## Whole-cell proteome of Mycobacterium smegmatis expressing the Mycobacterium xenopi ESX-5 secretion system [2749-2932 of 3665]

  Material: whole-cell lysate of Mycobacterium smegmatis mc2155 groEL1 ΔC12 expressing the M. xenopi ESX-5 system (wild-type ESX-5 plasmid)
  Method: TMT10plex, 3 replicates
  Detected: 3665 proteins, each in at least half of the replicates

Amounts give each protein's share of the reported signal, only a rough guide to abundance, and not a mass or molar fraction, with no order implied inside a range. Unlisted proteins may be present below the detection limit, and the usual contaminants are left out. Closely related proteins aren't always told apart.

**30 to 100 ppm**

| gene | description | matched species |
| --- | --- | --- |
| ackA | Acetate kinase | Mycolicibacterium smegmatis |
| aldR | HTH-type transcriptional regulator AldR | Mycolicibacterium smegmatis |
| argB | Acetylglutamate kinase | Mycolicibacterium smegmatis |
| bluB | Cob(II)yrinic acid a,c-diamide reductase | Mycolicibacterium smegmatis |
| cynS | Cyanate hydratase | Mycolicibacterium smegmatis |
| dapA | 4-hydroxy-tetrahydrodipicolinate synthase | Mycolicibacterium smegmatis |
| egtE | Probable hercynylcysteine sulfoxide lyase | Mycolicibacterium smegmatis |
| gcl | Glyoxylate carboligase | Mycolicibacterium smegmatis |
| greA | Transcription elongation factor GreA | Mycolicibacterium smegmatis |
| hisI | Phosphoribosyl-AMP cyclohydrolase | Mycolicibacterium smegmatis |
| lspA | Lipoprotein signal peptidase | Mycolicibacterium smegmatis |
| menA | 1,4-dihydroxy-2-naphthoate octaprenyltransferase | Mycolicibacterium smegmatis |
| mhpF | Acetaldehyde dehydrogenase 2 | Mycolicibacterium smegmatis |
| MSMEG_0004 | UPF0232 protein MSMEG_0004/MSMEI_0006 | Mycolicibacterium smegmatis |
| MSMEG_0025 | Low molecular weight protein antigen 6 PH domain-containing protein | Mycolicibacterium smegmatis |
| MSMEG_0042 | TetR-family protein transcriptional regulator | Mycolicibacterium smegmatis |
| MSMEG_0146 | Mosc domain protein | Mycolicibacterium smegmatis |
| MSMEG_0174 | Putative inner membrane protein | Mycolicibacterium smegmatis |
| MSMEG_0207 | MarR-family protein transcriptional regulator | Mycolicibacterium smegmatis |
| MSMEG_0233 | Lipoprotein Lpps | Mycolicibacterium smegmatis |
| MSMEG_0281 | Choline dehydrogenase | Mycolicibacterium smegmatis |
| MSMEG_0286 | GntR-family protein transcriptional regulator | Mycolicibacterium smegmatis |
| MSMEG_0416 | Uncharacterized protein | Mycolicibacterium smegmatis |
| MSMEG_0443 | Hydrolase, carbon-nitrogen family protein | Mycolicibacterium smegmatis |
| MSMEG_0454 | GntR-family protein transcriptional regulator | Mycolicibacterium smegmatis |
| MSMEG_0523 | DNA-binding protein | Mycolicibacterium smegmatis |
| MSMEG_0526 | Oxidoreductase, GMC family protein | Mycolicibacterium smegmatis |
| MSMEG_0529 | Serine/threonine-protein kinase PknK | Mycolicibacterium smegmatis |
| MSMEG_0552 | OsmC-like protein | Mycolicibacterium smegmatis |
| MSMEG_0564 | Xanthine/uracil permease | Mycolicibacterium smegmatis |
| MSMEG_0593 | LUD domain-containing protein | Mycolicibacterium smegmatis |
| MSMEG_0598 | Uncharacterized protein | Mycolicibacterium smegmatis |
| MSMEG_0600 | Dehydrogenase | Mycolicibacterium smegmatis |
| MSMEG_0664 | FAD dependent oxidoreductase | Mycolicibacterium smegmatis |
| MSMEG_0665 | Sarcosine oxidase subunit beta, putative | Mycolicibacterium smegmatis |
| MSMEG_0742 | Probable transcriptional regulatory protein | Mycolicibacterium smegmatis |
| MSMEG_0755 | Cobalt-zinc-cadmium resistance protein | Mycolicibacterium smegmatis |
| MSMEG_0790 | Hydrolase, NUDIX family protein | Mycolicibacterium smegmatis |
| MSMEG_0957 | Transmembrane protein | Mycolicibacterium smegmatis |
| MSMEG_1035 | Glycosyltransferase RgtA/B/C/D-like domain-containing protein | Mycolicibacterium smegmatis |
| MSMEG_1116 | Gamma-glutamylisopropylamide synthetase | Mycolicibacterium smegmatis |
| MSMEG_1123 | Cobalamin synthesis protein | Mycolicibacterium smegmatis |
| MSMEG_1154 | Formyl-coenzyme A transferase | Mycolicibacterium smegmatis |
| MSMEG_1178 | Transcriptional regulator | Mycolicibacterium smegmatis |
| MSMEG_1293 | Xanthine/uracil permeases family protein | Mycolicibacterium smegmatis |
| MSMEG_1330 | MarR-family protein transcriptional regulator | Mycolicibacterium smegmatis |
| MSMEG_1356 | DinB superfamily protein | Mycolicibacterium smegmatis |
| MSMEG_1374 | Ribose ABC transporter, periplasmic binding protein | Mycolicibacterium smegmatis |
| MSMEG_1389 | PaaX domain-containing protein, C-domain protein | Mycolicibacterium smegmatis |
| MSMEG_1415 | AsnC-family protein transcriptional regulator | Mycolicibacterium smegmatis |
| MSMEG_1497 | Acyl-CoA dehydrogenase family protein member 8 | Mycolicibacterium smegmatis |
| MSMEG_1561 | LysR-family protein trancsriptional regulator | Mycolicibacterium smegmatis |
| MSMEG_1624 | Universal stress protein family protein | Mycolicibacterium smegmatis |
| MSMEG_1626 | Putative DNA-binding protein | Mycolicibacterium smegmatis |
| MSMEG_1705 | D-xylose transport ATP-binding protein XylG | Mycolicibacterium smegmatis |
| MSMEG_1728 | ISMsm1, transposase orfA | Mycolicibacterium smegmatis |
| MSMEG_1741 | TetR-family protein transcriptional regulator | Mycolicibacterium smegmatis |
| MSMEG_1760 | Short-chain dehydrogenase/reductase SDR | Mycolicibacterium smegmatis |
| MSMEG_1777 | UsfY protein | Mycolicibacterium smegmatis |
| MSMEG_1806 | MobA-like NTP transferase domain-containing protein | Mycolicibacterium smegmatis |
| MSMEG_1932 | MmpS3 protein | Mycolicibacterium smegmatis |
| MSMEG_2000 | SnoaL-like domain-containing protein | Mycolicibacterium smegmatis |
| MSMEG_2025 | Putative IclR family protein transcriptional regulator | Mycolicibacterium smegmatis |
| MSMEG_2066 | SnoaL-like domain-containing protein | Mycolicibacterium smegmatis |
| MSMEG_2098 | Fumarylacetoacetate hydrolase family protein | Mycolicibacterium smegmatis |
| MSMEG_2100 | Peptidase family protein M20/M25/M40 | Mycolicibacterium smegmatis |
| MSMEG_2177 | Fmnh2-utilizing oxygenase | Mycolicibacterium smegmatis |
| MSMEG_2371 | Low molecular weight protein antigen 6 | Mycolicibacterium smegmatis |
| MSMEG_2503 | SsuA/THI5-like domain-containing protein | Mycolicibacterium smegmatis |
| MSMEG_2583 | Putative transcriptional regulator | Mycolicibacterium smegmatis |
| MSMEG_2636 | Regulatory protein, LacI | Mycolicibacterium smegmatis |
| MSMEG_2655 | LppU protein | Mycolicibacterium smegmatis |
| MSMEG_2726 | Glutamate permease | Mycolicibacterium smegmatis |
| MSMEG_2753 | Transmembrane protein | Mycolicibacterium smegmatis |
| MSMEG_2754 | DUF3039 domain-containing protein | Mycolicibacterium smegmatis |
| MSMEG_2764 | Probable conserved alanine rich transmembrane protein | Mycolicibacterium smegmatis |
| MSMEG_2928 | Uncharacterized protein | Mycolicibacterium smegmatis |
| MSMEG_2973 | Peptidyl-prolyl cis-trans isomerase | Mycolicibacterium smegmatis |
| MSMEG_3117 | Cytochrome aa3 controlling protein | Mycolicibacterium smegmatis |
| MSMEG_3141 | Conserved domain protein | Mycolicibacterium smegmatis |
| MSMEG_3248 | ABC transporter branched chain amino acid transport permease | Mycolicibacterium smegmatis |
| MSMEG_3394 | Cupin domain protein | Mycolicibacterium smegmatis |
| MSMEG_3415 | MarR-family protein regulatory protein | Mycolicibacterium smegmatis |
| MSMEG_3429 | O-acyl transferase | Mycolicibacterium smegmatis |
| MSMEG_3489 | SGNH hydrolase-type esterase domain-containing protein | Mycolicibacterium smegmatis |
| MSMEG_3521 | Molybdopterin oxidoreductase | Mycolicibacterium smegmatis |
| MSMEG_3536 | Sugar transport protein | Mycolicibacterium smegmatis |
| MSMEG_3595 | Uncharacterized protein | Mycolicibacterium smegmatis |
| MSMEG_3618 | Alanine and proline-rich secreted protein apa | Mycolicibacterium smegmatis |
| MSMEG_3649 | DUF881 domain-containing protein | Mycolicibacterium smegmatis |
| MSMEG_3679 | Phosphohydrolase | Mycolicibacterium smegmatis |
| MSMEG_3718 | DUF1232 domain-containing protein | Mycolicibacterium smegmatis |
| MSMEG_3832 | 4-hydroxyacetophenone monooxygenase | Mycolicibacterium smegmatis |
| MSMEG_3847 | Amine oxidase | Mycolicibacterium smegmatis |
| MSMEG_3851 | LppI protein | Mycolicibacterium smegmatis |
| MSMEG_3857 | Uncharacterized protein | Mycolicibacterium smegmatis |
| MSMEG_3876 | Phosphotransferase enzyme family protein, putative | Mycolicibacterium smegmatis |
| MSMEG_3914 | Beta-lactamase | Mycolicibacterium smegmatis |
| MSMEG_3936 | Universal stress protein family protein | Mycolicibacterium smegmatis |
| MSMEG_3981 | L-carnitine dehydratase/bile acid-inducible protein F | Mycolicibacterium smegmatis |
| MSMEG_3995 | Putative hydrolase MSMEG_3995/MSMEI_3903 | Mycolicibacterium smegmatis |
| MSMEG_4003 | DUF4380 domain-containing protein | Mycolicibacterium smegmatis |
| MSMEG_4018 | Nucleotidyltransferase domain protein | Mycolicibacterium smegmatis |
| MSMEG_4064 | Zinc-binding alcohol dehydrogenase | Mycolicibacterium smegmatis |
| MSMEG_4093 | Oxidoreductase, aldo/keto reductase family protein | Mycolicibacterium smegmatis |
| MSMEG_4120 | CAIB/BAIF family protein | Mycolicibacterium smegmatis |
| MSMEG_4195 | Uncharacterized protein | Mycolicibacterium smegmatis |
| MSMEG_4255 | Peptidase | Mycolicibacterium smegmatis |
| MSMEG_4297 | Diacylglycerol O-acyltransferase | Mycolicibacterium smegmatis |
| MSMEG_4333 | Transcriptional regulator, TetR family protein | Mycolicibacterium smegmatis |
| MSMEG_4384 | Penicillin binding protein transpeptidase domain protein | Mycobacterium smegmatis |
| MSMEG_4449 | Putative transcriptional regulator | Mycolicibacterium smegmatis |
| MSMEG_4525 | Oxygen-independent coproporphyrinogen-III oxidase-like protein | Mycolicibacterium smegmatis |
| MSMEG_4550 | Transposase | Mycolicibacterium smegmatis |
| MSMEG_4553 | GAF domain, putative | Mycolicibacterium smegmatis |
| MSMEG_4563 | Puromycin N-acetyltransferase | Mycolicibacterium smegmatis |
| MSMEG_4657 | ABC transporter membrane protein | Mycolicibacterium smegmatis |
| MSMEG_4713 | HpcH/HpaI aldolase/citrate lyase family protein | Mycolicibacterium smegmatis |
| MSMEG_4765 | Transcriptional regulator, MerR family protein | Mycolicibacterium smegmatis |
| MSMEG_4828 | Alcohol dehydrogenase, zinc-binding | Mycolicibacterium smegmatis |
| MSMEG_4908 | Endo-type 6-aminohexanoate oligomer hydrolase | Mycolicibacterium smegmatis |
| MSMEG_4922 | ATP/GTP-binding protein | Mycolicibacterium smegmatis |
| MSMEG_4934 | ATP:cob(I)alamin adenosyltransferase | Mycolicibacterium smegmatis |
| MSMEG_4969 | Two-component system response regulator | Mycolicibacterium smegmatis |
| MSMEG_5021 | Alcohol dehydrogenase, zinc-containing | Mycolicibacterium smegmatis |
| MSMEG_5030 | Deazaflavin-dependent nitroreductase family protein | Mycolicibacterium smegmatis |
| MSMEG_5051 | Major facilitator superfamily protein | Mycolicibacterium smegmatis |
| MSMEG_5087 | Cytokinin riboside 5'-monophosphate phosphoribohydrolase | Mycolicibacterium smegmatis |
| MSMEG_5117 | Proline dehydrogenase | Mycolicibacterium smegmatis |
| MSMEG_5118 | Nudix hydrolase | Mycolicibacterium smegmatis |
| MSMEG_5145 | Extracellular solute-binding protein, family protein 1 | Mycolicibacterium smegmatis |
| MSMEG_5194 | Integral membrane protein | Mycolicibacterium smegmatis |
| MSMEG_5198 | Carnitinyl-CoA dehydratase | Mycolicibacterium smegmatis |
| MSMEG_5202 | Conserved membrane protein | Mycolicibacterium smegmatis |
| MSMEG_5207 | Mce associated membrane protein | Mycolicibacterium smegmatis |
| MSMEG_5218 | Ester cyclase | Mycolicibacterium smegmatis |
| MSMEG_5225 | Lipid droplet-associated protein | Mycolicibacterium smegmatis |
| MSMEG_5266 | RDD family protein | Mycolicibacterium smegmatis |
| MSMEG_5330 | SIS domain protein | Mycolicibacterium smegmatis |
| MSMEG_5338 | Regulatory protein, MarR | Mycolicibacterium smegmatis |
| MSMEG_5444 | RNA polymerase sigma-70 factor, TIGR02957 family protein | Mycolicibacterium smegmatis |
| MSMEG_5466 | Oxidoreductase | Mycolicibacterium smegmatis |
| MSMEG_5610 | Putative transcriptional regulator family protein | Mycolicibacterium smegmatis |
| MSMEG_5633 | Feruloyl-CoA synthetase | Mycolicibacterium smegmatis |
| MSMEG_5650 | AMP-dependent synthetase and ligase | Mycolicibacterium smegmatis |
| MSMEG_5654 | Transcriptional regulator, LysR family protein | Mycolicibacterium smegmatis |
| MSMEG_5674 | Membrane transport protein | Mycolicibacterium smegmatis |
| MSMEG_5797 | DUF3073 domain-containing protein | Mycolicibacterium smegmatis |
| MSMEG_5799 | Nucleoside-diphosphate-sugar epimerase | Mycolicibacterium smegmatis |
| MSMEG_5834 | Metallo-beta-lactamase superfamily protein | Mycolicibacterium smegmatis |
| MSMEG_5842 | Transmembrane protein | Mycolicibacterium smegmatis |
| MSMEG_5848 | Amino acid permease-associated region | Mycolicibacterium smegmatis |
| MSMEG_5913 | Dioxygenase | Mycolicibacterium smegmatis |
| MSMEG_5967 | Glucose-methanol-choline oxidoreductase | Mycolicibacterium smegmatis |
| MSMEG_6027 | Major facilitator superfamily protein MFS_1 | Mycolicibacterium smegmatis |
| MSMEG_6174 | Transcriptional regulator, IclR family protein | Mycolicibacterium smegmatis |
| MSMEG_6235 | Thiopurine S-methyltransferase (Tpmt) superfamily protein | Mycolicibacterium smegmatis |
| MSMEG_6239 | 1,3-propanediol dehydrogenase | Mycolicibacterium smegmatis |
| MSMEG_6293 | Transcriptional regulatory protein | Mycolicibacterium smegmatis |
| MSMEG_6296 | 5-exo-alcohol dehydrogenase | Mycolicibacterium smegmatis |
| MSMEG_6317 | Lipolytic enzyme, G-D-S-L | Mycolicibacterium smegmatis |
| MSMEG_6420 | Abortive infection protein | Mycolicibacterium smegmatis |
| MSMEG_6522 | ABC transporter, inner membrane subunit | Mycolicibacterium smegmatis |
| MSMEG_6532 | Transcriptional regulatory protein | Mycolicibacterium smegmatis |
| MSMEG_6540 | Virulence factor Mce family protein | Mycolicibacterium smegmatis |
| MSMEG_6544 | Transport-associated, putative | Mycolicibacterium smegmatis |
| MSMEG_6547 | Amidohydrolase 2 | Mycolicibacterium smegmatis |
| MSMEG_6562 | Putative acyl-CoA dehydrogenase | Mycolicibacterium smegmatis |
| MSMEG_6563 | Dihydrokaempferol 4-reductase | Mycolicibacterium smegmatis |
| MSMEG_6695 | Cytochrome P450 | Mycolicibacterium smegmatis |
| MSMEG_6745 | Transcriptional regulator, GntR family protein | Mycolicibacterium smegmatis |
| MSMEG_6755 | Isoflavone reductase | Mycolicibacterium smegmatis |
| MSMEG_6767 | Mycocerosic acid synthase | Mycolicibacterium smegmatis |
| MSMEG_6768 | Halogenase | Mycolicibacterium smegmatis |
| MSMEG_6792 | Inner membrane permease YgbN | Mycolicibacterium smegmatis |
| MSMEG_6848 | Putative oxidoreductase | Mycolicibacterium smegmatis |
| MSMEG_6878 | Inner-membrane translocator | Mycolicibacterium smegmatis |
| MSMEG_6908 | Putative HTH-type transcriptional regulator | Mycolicibacterium smegmatis |
| msrB | Peptide-methionine (R)-S-oxide reductase | Mycolicibacterium smegmatis |
| P1595_EsxN |  |  |
| pup | Prokaryotic ubiquitin-like protein Pup | Mycolicibacterium smegmatis |
| resD | DNA-binding response regulator ResD | Mycolicibacterium smegmatis |
| rnc | Ribonuclease 3 | Mycolicibacterium smegmatis |
| ruvC | Crossover junction endodeoxyribonuclease RuvC | Mycolicibacterium smegmatis |